## Escherichia coli Arginine/agmatine antiporter (adiC)

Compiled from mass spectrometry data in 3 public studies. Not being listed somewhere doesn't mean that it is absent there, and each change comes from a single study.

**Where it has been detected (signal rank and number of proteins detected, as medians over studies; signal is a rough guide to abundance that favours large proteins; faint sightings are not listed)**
- cultured cells (Escherichia coli with Eggerthella lenta) — no. 600 of 1300 (1 study)

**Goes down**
- 0.45 mM glyphosate from start (chronic) vs vehicle control [Escherichia coli K-12 MG1655 cultures in minimal medium]: 1.5-fold (n=3)
- 0.95 mM glyphosate from start (chronic) vs vehicle control [Escherichia coli K-12 MG1655 cultures in minimal medium]: 2.6-fold (n=3)
- 0.95 mM glyphosate added at 4 h (acute) vs vehicle control [Escherichia coli K-12 MG1655 cultures in minimal medium]: 1.9-fold (n=3)
- tolC ybjP double deletion vs wild type, stationary phase [Escherichia coli BW25113 cells grown in Mueller Hinton broth, stationary phase]: 1.9-fold (n=3)